TOG domain-containing protein (CTHT_0003510) in Chaetomium thermophilum

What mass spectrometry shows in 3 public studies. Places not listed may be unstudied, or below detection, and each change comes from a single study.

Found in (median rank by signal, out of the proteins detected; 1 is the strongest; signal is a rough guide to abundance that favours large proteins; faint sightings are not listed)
cultured cells: no. 880 of 5000 (1 study)
mycelium: no. 940 of 3700 (1 study)

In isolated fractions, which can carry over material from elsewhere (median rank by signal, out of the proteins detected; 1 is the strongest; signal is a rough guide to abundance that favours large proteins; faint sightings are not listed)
cultured cells, high-molecular-weight SEC fractions: no. 530 of 3000 (1 study)